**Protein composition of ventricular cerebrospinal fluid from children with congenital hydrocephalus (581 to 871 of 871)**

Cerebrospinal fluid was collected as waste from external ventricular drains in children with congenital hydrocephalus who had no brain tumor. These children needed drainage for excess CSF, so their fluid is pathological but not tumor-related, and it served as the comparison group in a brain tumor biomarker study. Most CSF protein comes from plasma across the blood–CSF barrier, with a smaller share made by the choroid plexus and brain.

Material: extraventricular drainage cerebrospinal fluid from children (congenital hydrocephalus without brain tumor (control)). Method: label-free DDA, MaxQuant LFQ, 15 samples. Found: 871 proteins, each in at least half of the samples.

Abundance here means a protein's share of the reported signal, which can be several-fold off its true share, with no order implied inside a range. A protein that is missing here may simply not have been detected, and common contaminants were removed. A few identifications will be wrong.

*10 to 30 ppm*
• B3GNT2 (N-acetyllactosaminide beta-1,3-N-acetylglucosaminyltransferase 2) [Q9NY97]
• BDNF (Neurotrophic factor BDNF precursor form) [P23560]
• CALY (Neuron-specific vesicular protein calcyon) [Q9NYX4]
• COL11A1 (Collagen alpha-1(XI) chain) [P12107]
• DPYSL2 (Dihydropyrimidinase-related protein 2) [Q16555]
• FGFR2 (Fibroblast growth factor receptor 2) [P21802]
• FUCA1 (Tissue alpha-L-fucosidase) [P04066]
• GMPR (GMP reductase 1) [P36959]
• IGHV3-74 (Immunoglobulin heavy variable 3-74) [A0A0B4J1X5]
• PCDHGC5 (Protocadherin gamma-C5) [Q9Y5F6]
• RGMA (Repulsive guidance molecule A) [Q96B86]
• SGCE (Epsilon-sarcoglycan) [O43556]
• SH3BGRL (Adapter SH3BGRL) [O75368]
• SLITRK4 (SLIT and NTRK-like protein 4) [Q8IW52]
• SST (Somatostatin) [P61278]
• TUBB/TUBB2B/TUBB2A (Tubulin beta chain) [P07437]
• WBP2 (WW domain-binding protein 2) [Q969T9]

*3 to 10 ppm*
• ACTN1 (Alpha-actinin-1) [P12814]
• ACTR3 (Actin-related protein 3) [P61158]
• ADA2 (Adenosine deaminase 2) [Q9NZK5]
• ADAMDEC1 (ADAM DEC1) [O15204]
• ADAMTS8 (A disintegrin and metalloproteinase with thrombospondin motifs 8) [Q9UP79]
• ADGRL1 (Adhesion G protein-coupled receptor L1) [O94910]
• ADIPOQ (Adiponectin) [Q15848]
• ANG (Angiogenin) [P03950]
• ANGPTL2 (Angiopoietin-related protein 2) [Q9UKU9]
• ANXA2/ANXA2P2 (Annexin A2) [P07355]
• ARHGDIA (Rho GDP-dissociation inhibitor 1) [P52565]
• ARMH4 (Armadillo-like helical domain-containing protein 4) [Q86TY3]
• ART3 (Ecto-ADP-ribosyltransferase 3) [Q13508]
• BID (BH3-interacting domain death agonist) [P55957]
• BPGM (Bisphosphoglycerate mutase) [P07738]
• C1QTNF3 (Complement C1q tumor necrosis factor-related protein 3) [Q9BXJ4]
• CA11 (Carbonic anhydrase-related protein 11) [O75493]
• CALB1 (Calbindin) [P05937]
• CAMK2B (Calcium/calmodulin-dependent protein kinase type II subunit beta) [Q13554]
• CAP1 (Adenylyl cyclase-associated protein 1) [Q01518]
• CAPG (Macrophage-capping protein) [P40121]
• CBR1 (Carbonyl reductase [NADPH] 1) [P16152]
• CD200 (OX-2 membrane glycoprotein) [P41217]
• CDH10 (Cadherin-10) [Q9Y6N8]
• CDH5 (Cadherin-5) [P33151]
• CEP290 (Centrosomal protein of 290 kDa) [O15078]
• CGNL1 (Cingulin-like protein 1) [Q0VF96]
• CHAD (Chondroadherin) [O15335]
• CHRDL1 (Chordin-like protein 1) [Q9BU40]
• CHST10 (Carbohydrate sulfotransferase 10) [O43529]
• CLEC11A (C-type lectin domain family 11 member A) [Q9Y240]
• CLIC1 (Chloride intracellular channel protein 1) [O00299]
• CLN5 (Bis(monoacylglycero)phosphate synthase CLN5) [O75503]
• CLSTN2 (Calsyntenin-2) [Q9H4D0]
• CNTN3 (Contactin-3) [Q9P232]
• CNTN4 (Contactin-4) [Q8IWV2]
• COCH (Cochlin) [O43405]
• COL15A1 (Collagen alpha-1(XV) chain) [P39059]
• COL6A2 (Collagen alpha-2(VI) chain) [P12110]
• COMP (Cartilage oligomeric matrix protein) [P49747]
• CORO1A (Coronin-1A) [P31146]
• CPN2 (Carboxypeptidase N subunit 2) [P22792]
• CPXM2 (Inactive carboxypeptidase-like protein X2) [Q8N436]
• CTHRC1 (Collagen triple helix repeat-containing protein 1) [Q96CG8]
• CTSS (Cathepsin S) [P25774]
• DCN (Decorin) [P07585]
• DDAH1 (N(G),N(G)-dimethylarginine dimethylaminohydrolase 1) [O94760]
• DIPK2B (Divergent protein kinase domain 2B) [Q9H7Y0]
• DSG2 (Desmoglein-2) [Q14126]
• EEF2 (Elongation factor 2) [P13639]
• ELN (Elastin) [P15502]
• EPDR1 (Mammalian ependymin-related protein 1) [Q9UM22]
• EZR (Ezrin) [P15311]
• F13A1 (Coagulation factor XIII A chain) [P00488]
• F13B (Coagulation factor XIII B chain) [P05160]
• F9 (Coagulation factor IX) [P00740]
• FABP3 (Fatty acid-binding protein, heart) [P05413]
• FAM20C (Extracellular serine/threonine protein kinase FAM20C) [Q8IXL6]
• FBLN2 (Fibulin-2) [P98095]
• FBN1 (Fibrillin-1) [P35555]
• FCGR2A/FCGR2C (Low affinity immunoglobulin gamma Fc region receptor II-a) [P12318]
• FETUB (Fetuin-B) [Q9UGM5]
• FGFR1 (Fibroblast growth factor receptor 1) [P11362]
• FLNA (Filamin-A) [P21333]
• FMOD (Fibromodulin) [Q06828]
• FRZB (Secreted frizzled-related protein 3) [Q92765]
• FSCN1 (Fascin) [Q16658]
• GAA (Lysosomal alpha-glucosidase) [P10253]
• GALNT10 (Polypeptide N-acetylgalactosaminyltransferase 10) [Q86SR1]
• GALNT6 (Polypeptide N-acetylgalactosaminyltransferase 6) [Q8NCL4]
• GALNT7 (N-acetylgalactosaminyltransferase 7) [Q86SF2]
• GAS6 (Growth arrest-specific protein 6) [Q14393]
• GFRA2 (GDNF family receptor alpha-2) [O00451]
• GLRX (Glutaredoxin-1) [P35754]
• GMFB (Glia maturation factor beta) [P60983]
• GNS (N-acetylglucosamine-6-sulfatase) [P15586]
• GOLIM4 (Golgi integral membrane protein 4) [O00461]
• GPNMB (Transmembrane glycoprotein NMB) [Q14956]
• GSR (Glutathione reductase, mitochondrial) [P00390]
• GSTO1 (Glutathione S-transferase omega-1) [P78417]
• H3-3A (Histone H3.3) [P84243]
• HEG1 (Protein HEG homolog 1) [Q9ULI3]
• HGFAC (Hepatocyte growth factor activator serine protease) [Q04756]
• HLA-C (HLA class I histocompatibility antigen, C alpha chain) [P10321]
• HPRT1 (Hypoxanthine-guanine phosphoribosyltransferase) [P00492]
• HS6ST3 (Heparan-sulfate 6-O-sulfotransferase 3) [Q8IZP7]
• HSP90AB1 (Heat shock protein HSP 90-beta) [P08238]
• HSPA1B/HSPA1A (Heat shock 70 kDa protein 1B) [P0DMV9]
• HYAL1 (Hyaluronidase-1) [Q12794]
• IDH1 (Isocitrate dehydrogenase [NADP] cytoplasmic) [O75874]
• IGFBPL1 (Insulin-like growth factor-binding protein-like 1) [Q8WX77]
• IGHV2-26 (Immunoglobulin heavy variable 2-26) [A0A0B4J1V2]
• IGHV3-64D (Immunoglobulin heavy variable 3-64D) [A0A0J9YX35]
• IGKV6D-21/IGKV6D-41 (Immunoglobulin kappa variable 6D-21) [A0A0A0MT36]
• IGLC7 (Immunoglobulin lambda constant 7) [A0M8Q6]
• INAFM2 (Putative transmembrane protein INAFM2) [P0DMQ5]
• JAM2 (Junctional adhesion molecule B) [P57087]
• KCTD12 (BTB/POZ domain-containing protein KCTD12) [Q96CX2]
• KLK11 (Kallikrein-11) [Q9UBX7]
• LAMA2 (Laminin subunit alpha-2) [P24043]
• LAMB1 (Laminin subunit beta-1) [P07942]
• LAMC1 (Laminin subunit gamma-1) [P11047]
• LGALS3 (Galectin-3) [P17931]
• LMAN1 (Protein ERGIC-53) [P49257]
• LMNA (Prelamin-A/C) [P02545]
• MAG (Myelin-associated glycoprotein) [P20916]
• MAN1C1 (Mannosyl-oligosaccharide 1,2-alpha-mannosidase IC) [Q9NR34]
• MANEAL (Glycoprotein endo-alpha-1,2-mannosidase-like protein) [Q5VSG8]
• MANSC1 (MANSC domain-containing protein 1) [Q9H8J5]
• MGAT5 (Alpha-1,6-mannosylglycoprotein 6-beta-N-acetylglucosaminyltransferase A) [Q09328]
• MMP17 (Matrix metalloproteinase-17) [Q9ULZ9]
• MOG (Myelin-oligodendrocyte glycoprotein) [C9JTE0]
• MRC1 (Macrophage mannose receptor 1) [P22897]
• MYDGF (Myeloid-derived growth factor) [Q969H8]
• NAGLU (Alpha-N-acetylglucosaminidase) [P54802]
• NAXE (NAD(P)H-hydrate epimerase) [Q8NCW5]
• NDRG2 (Protein NDRG2) [Q9UN36]
• NEU1 (Sialidase-1) [Q99519]
• NLGN1 (Neuroligin-1) [Q8N2Q7]
• NME2 (Nucleoside diphosphate kinase B) [P22392]
• NRP2 (Neuropilin-2) [O60462]
• NTNG1 (Netrin-G1) [Q9Y2I2]
• NUCB2 (Nucleobindin-2) [P80303]
• OSCAR (Osteoclast-associated immunoglobulin-like receptor) [Q8IYS5]
• P4HB (Protein disulfide-isomerase) [P07237]
• PAPLN (Papilin) [O95428]
• PCDH17 (Protocadherin-17) [O14917]
• PCDH7 (Protocadherin-7) [O60245]
• PCDH9 (Protocadherin-9) [Q9HC56]
• PCDHAC2 (Protocadherin alpha-C2) [Q9Y5I4]
• PCSK1 (Neuroendocrine convertase 1) [P29120]
• PIGR (Polymeric immunoglobulin receptor) [P01833]
• PITHD1 (PITH domain-containing protein 1) [Q9GZP4]
• PLOD1 (Procollagen-lysine,2-oxoglutarate 5-dioxygenase 1) [Q02809]
• PLXDC1 (Plexin domain-containing protein 1) [Q8IUK5]
• PLXNA3 (Plexin-A3) [P51805]
• PPBP (Platelet basic protein) [P02775]
• PPT1 (Palmitoyl-protein thioesterase 1) [P50897]
• PRG4 (Proteoglycan 4) [Q92954]
• PSAT1 (Phosphoserine aminotransferase) [Q9Y617]
• PSMA2 (Proteasome subunit alpha type-2) [P25787]
• PTPRK (Receptor-type tyrosine-protein phosphatase kappa) [Q15262]
• PVR (Poliovirus receptor) [P15151]
• PXDN (Peroxidasin homolog) [Q92626]
• RAD23B (UV excision repair protein RAD23 homolog B) [P54727]
• ROBO2 (Roundabout homolog 2) [Q9HCK4]
• RTBDN (Retbindin) [Q9BSG5]
• RTN4R (Reticulon-4 receptor) [Q9BZR6]
• RTN4RL2 (Reticulon-4 receptor-like 2) [Q86UN3]
• RUFY3 (RUN and FYVE domain containing 3) [D6REM9]
• S100A1 (Protein S100-A1) [P23297]
• S100A4 (Protein S100-A4) [P26447]
• SAA2 (Serum amyloid A-2 protein) [P0DJI9]
• SEMA3G (Semaphorin-3G) [Q9NS98]
• SEMA6D (Semaphorin-6D) [Q8NFY4]
• SERPINA10 (Protein Z-dependent protease inhibitor) [Q9UK55]
• SERPINB1 (Leukocyte elastase inhibitor) [P30740]
• SKP1 (S-phase kinase-associated protein 1) [P63208]
• SLC39A12 (Zinc transporter ZIP12) [Q504Y0]
• SLC3A2 (Amino acid transporter heavy chain SLC3A2) [P08195]
• SLC4A1 (Band 3 anion transport protein) [P02730]
• SLC5A5 (Sodium/iodide cotransporter) [Q92911]
• SORCS1 (VPS10 domain-containing receptor SorCS1) [Q8WY21]
• SORL1 (Sortilin-related receptor) [Q92673]
• SPTBN1 (Spectrin beta chain, non-erythrocytic 1) [Q01082]
• SPTBN4 (Spectrin beta chain, non-erythrocytic 4) [Q9H254]
• STAB1 (Stabilin-1) [Q9NY15]
• STX12 (Syntaxin-12) [Q86Y82]
• SUSD5 (Sushi domain-containing protein 5) [O60279]
• TAGLN (Transgelin) [Q01995]
• TALDO1 (Transaldolase) [P37837]
• TCN1 (Transcobalamin-1) [P20061]
• TGFBR3 (Transforming growth factor beta receptor type 3) [Q03167]
• TGOLN2 (Trans-Golgi network integral membrane protein 2) [O43493]
• THBS2 (Thrombospondin-2) [P35442]
• THBS4 (Thrombospondin-4) [P35443]
• TMEM132C (Transmembrane protein 132C) [Q8N3T6]
• TMEM132D (Transmembrane protein 132D) [Q14C87]
• TNFRSF21 (Tumor necrosis factor receptor superfamily member 21) [O75509]
• TXNDC5 (Thioredoxin domain-containing protein 5) [Q8NBS9]
• TYRO3 (Tyrosine-protein kinase receptor TYRO3) [Q06418]
• UCHL1 (Ubiquitin carboxyl-terminal hydrolase isozyme L1) [P09936]
• VAPA/VAPB (Vesicle-associated membrane protein-associated protein A) [Q9P0L0]
• VCL (Vinculin) [P18206]
• XXYLT1 (Xyloside xylosyltransferase 1) [Q8NBI6]
• YWHAQ (14-3-3 protein theta) [P27348]
• ZBED4 (Zinc finger BED domain-containing protein 4) [O75132]

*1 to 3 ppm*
• ACYP2 (Acylphosphatase-2) [P14621]
• ADAM10 (Disintegrin and metalloproteinase domain-containing protein 10) [O14672]
• ADAM11 (Disintegrin and metalloproteinase domain-containing protein 11) [O75078]
• ADAM23 (Disintegrin and metalloproteinase domain-containing protein 23) [O75077]
• AKR1A1 (Aldo-keto reductase family 1 member A1) [P14550]
• AP2A2 (AP-2 complex subunit alpha-2) [O94973]
• ARSA (Arylsulfatase A) [P15289]
• BSG (Basigin) [P35613]
• CANX (Calnexin) [P27824]
• CAPZB (F-actin-capping protein subunit beta) [P47756]
• CD55 (Complement decay-accelerating factor) [P08174]
• CDH18 (Cadherin-18) [Q13634]
• CDH9 (Cadherin-9) [Q9ULB4]
• CHST12 (Carbohydrate sulfotransferase 12) [Q9NRB3]
• CHST6/CHST5 (Carbohydrate sulfotransferase 6) [Q9GZX3]
• CRELD1 (Protein disulfide isomerase CRELD1) [Q96HD1]
• CSPG4 (Chondroitin sulfate proteoglycan 4) [Q6UVK1]
• DPP6 (A-type potassium channel modulatory protein DPP6) [P42658]
• EFNA1 (Ephrin-A1) [P20827]
• EFNB1 (Ephrin-B1) [P98172]
• EIF5A (Eukaryotic translation initiation factor 5A-1) [P63241]
• FAIM2 (Protein lifeguard 2) [Q9BWQ8]
• FAT2 (Protocadherin Fat 2) [Q9NYQ8]
• FRRS1L (DOMON domain-containing protein FRRS1L) [Q9P0K9]
• FSTL4 (Follistatin-related protein 4) [Q6MZW2]
• FUT11 (GDP-fucose protein O-fucosyltransferase 4) [Q495W5]
• GALNS (N-acetylgalactosamine-6-sulfatase) [P34059]
• GALNT5 (Polypeptide N-acetylgalactosaminyltransferase 5) [Q7Z7M9]
• GANAB (Neutral alpha-glucosidase AB) [Q14697]
• GASK1B (Golgi-associated kinase 1B) [Q6UWH4]
• GGCT (Gamma-glutamylcyclotransferase) [O75223]
• GLG1 (Golgi apparatus protein 1) [Q92896]
• GPR158 (Metabotropic glycine receptor) [Q5T848]
• HADHA (Trifunctional enzyme subunit alpha, mitochondrial) [P40939]
• HLA-A (HLA class I histocompatibility antigen, A alpha chain) [P04439]
• HNRNPA1/HNRNPA1L2 (Heterogeneous nuclear ribonucleoprotein A1) [P09651]
• HNRNPA2B1 (Heterogeneous nuclear ribonucleoproteins A2/B1) [P22626]
• HSPA13 (Heat shock 70 kDa protein 13) [P48723]
• IGHV2-70 (Immunoglobulin heavy variable 2-70) [P01814]
• IGSF1 (Immunoglobulin superfamily member 1) [Q8N6C5]
• KIAA0319 (Dyslexia-associated protein KIAA0319) [Q5VV43]
• LFNG (Beta-1,3-N-acetylglucosaminyltransferase lunatic fringe) [Q8NES3]
• LMNB1 (Lamin-B1) [P20700]
• LRRTM2 (Leucine-rich repeat transmembrane neuronal protein 2) [O43300]
• LTBP2 (Latent-transforming growth factor beta-binding protein 2) [Q14767]
• MAN2B1 (Lysosomal alpha-mannosidase) [O00754]
• MANBA (Beta-mannosidase) [O00462]
• MAPT (Microtubule-associated protein tau) [P10636]
• MARCKSL1 (MARCKS-related protein) [P49006]
• MENT (Protein MENT) [Q9BUN1]
• MPO (Myeloperoxidase) [P05164]
• MRC2 (C-type mannose receptor 2) [Q9UBG0]
• MYL6 (Myosin light polypeptide 6) [P60660]
• NOTCH3 (Neurogenic locus notch homolog protein 3) [Q9UM47]
• PEA15 (Proliferation and apoptosis adaptor protein 15) [B1AKZ5]
• PEPD (Xaa-Pro dipeptidase) [P12955]
• PGLS (6-phosphogluconolactonase) [O95336]
• PGM1 (Phosphoglucomutase-1) [P36871]
• PSMB3 (Proteasome subunit beta type-3) [P49720]
• PTK7 (Inactive tyrosine-protein kinase 7) [Q13308]
• PYCARD (Apoptosis-associated speck-like protein containing a CARD) [Q9ULZ3]
• S100A12 (Protein S100-A12) [P80511]
• SCIN (Scinderin) [Q9Y6U3]
• SF3A1 (Splicing factor 3A subunit 1) [Q15459]
• SLC38A10 (Solute carrier family 38 member 10) [Q9HBR0]
• SNCG (Gamma-synuclein) [O76070]
• SPTA1 (Spectrin alpha chain, erythrocytic 1) [P02549]
• TFRC (Transferrin receptor protein 1) [P02786]
• TGFB2 (Transforming growth factor beta-2 proprotein) [P61812]
• VMO1 (Vitelline membrane outer layer protein 1 homolog) [Q7Z5L0]
• VWF (von Willebrand factor) [P04275]

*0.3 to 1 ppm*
• CLUL1 (Clusterin-like protein 1) [Q15846]
• HSPA4 (Heat shock 70 kDa protein 4) [P34932]
• LOX (Protein-lysine 6-oxidase) [P28300]
• MET (Hepatocyte growth factor receptor) [P08581]
• NEFL (Neurofilament light polypeptide) [P07196]
• NEFM (Neurofilament medium polypeptide) [P07197]
• NRGN (Neurogranin) [Q92686]
• PSME1 (Proteasome activator complex subunit 1) [Q06323]
• PTN (Pleiotrophin) [P21246]
• SNCA (Alpha-synuclein) [P37840]
• TLN1 (Talin-1) [Q9Y490]
• ZSCAN16 (Zinc finger and SCAN domain-containing protein 16) [Q9H4T2]

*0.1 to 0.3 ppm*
• AHSP (Alpha-hemoglobin-stabilizing protein) [Q9NZD4]
• ITPR1 (Inositol 1,4,5-trisphosphate-gated calcium channel ITPR1) [Q14643]
• MYH2 (Myosin-2) [Q9UKX2]
• SPTB (Spectrin beta chain, erythrocytic) [P11277]